Title: Prohibitin (5576054), Aedes aegypti

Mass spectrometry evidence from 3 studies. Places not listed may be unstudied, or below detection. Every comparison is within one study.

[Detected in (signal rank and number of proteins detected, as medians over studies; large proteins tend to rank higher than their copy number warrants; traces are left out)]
* Aag-2 cells (Aedes aegypti with Chikungunya virus): rank 89 of 1300 (1 study)
* Aag-2 cells: rank 110 of 1400 (1 study)
* testis (Aedes aegypti with Wolbachia pipientis): rank 160 of 2400 (1 study)
* embryo (Aedes aegypti with Wolbachia pipientis): rank 120 of 1000 (1 study)
* larva: rank 130 of 860 (1 study)
* adult female: rank 160 of 450 (1 study)